**Il3ra (Interleukin-3 receptor subunit alpha), Mus musculus**

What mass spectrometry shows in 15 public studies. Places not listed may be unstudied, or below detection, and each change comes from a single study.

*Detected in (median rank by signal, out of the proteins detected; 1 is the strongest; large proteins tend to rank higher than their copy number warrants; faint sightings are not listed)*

mast cells — rank 1100 of 6600 (1 study)
γδT17 cells — rank 3200 of 6100 (1 study)
gonadal white adipocytes — rank 4000 of 7600 (1 study)
hematopoietic progenitor cells — rank 4000 of 6600 (1 study)
liver sinusoidal endothelial cells — rank 4100 of 6500 (1 study)
bone marrow-derived macrophages — rank 4300 of 6300 (3 studies, 3800 to 4500)
visceral adipose tissue — rank 5100 of 8700 (1 study)
subcutaneous adipose tissue — rank 5100 of 8700 (1 study)

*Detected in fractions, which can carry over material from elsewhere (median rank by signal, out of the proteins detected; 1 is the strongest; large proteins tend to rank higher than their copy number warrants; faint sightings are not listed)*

bone marrow, membranes — rank 2100 of 8500 (1 study)

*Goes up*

bone marrow-derived macrophages from mice; LPS (24 h) vs untreated, wild type: quantified only in WT LPS 24h (n=3)
cultured primary mouse mast cells; IgE and IL-4 vs untreated: 1.6-fold (n=4)
murine T cells; hypoxia vs normoxia, wild type: 2-fold (n=4)

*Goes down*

cytoplasmic fraction of bone marrow cells from INR leukemic mice co-cultured with bone marrow endothelial cells; Compound 27 Elovl1 inhibitor (5 days) vs vehicle: 1.5-fold (n=3)
membrane fraction of bone marrow cells from INR leukemic mice co-cultured with bone marrow endothelial cells; Compound 27 Elovl1 inhibitor (7 days) vs vehicle: 1.6-fold (n=3)
activated OT-1 CD8 T cells expanded in culture from mouse lymph nodes, fixed and sorted by cell cycle phase; late G1 (high phospho-Rb) vs G0/early G1 (low phospho-Rb): 1.5-fold (n=3)
Lin-negative leukemia stem cells sorted from spleens of leukemic mice; Slc6a6 (TauT) knockout vs wild type: 1.6-fold (n=5)

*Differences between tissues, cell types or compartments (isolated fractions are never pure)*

Mus musculus T-cell blasts; TIS vs parental cell lysate: 7.9-fold higher (n=3)